# Sus scrofa ACOT8 – palmitoyl-CoA hydrolase [I3LA89]

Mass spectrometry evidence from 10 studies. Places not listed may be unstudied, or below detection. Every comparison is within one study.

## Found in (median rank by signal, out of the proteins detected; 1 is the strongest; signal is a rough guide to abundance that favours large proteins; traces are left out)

kidney; rank 1700 of 3300 (1 study)
anterior pituitary cells; rank 2800 of 6400 (1 study)
liver; rank 2700 of 5600 (1 study)
duodenum; rank 2400 of 3500 (1 study)
left ventricle; rank 3100 of 5000 (1 study)
right ventricle; rank 3200 of 5000 (1 study)
cerebral cortex; rank 3200 of 4600 (1 study)
pancreas; rank 4300 of 6500 (2 studies, 4200 to 4400)
pancreatic ductal organoids; rank 5100 of 8300 (1 study)

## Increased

6 months vs 0 months old, small-body Lijiang pigs [longissimus dorsi muscle of small-body Lijiang pigs]: 1.9x (n=3)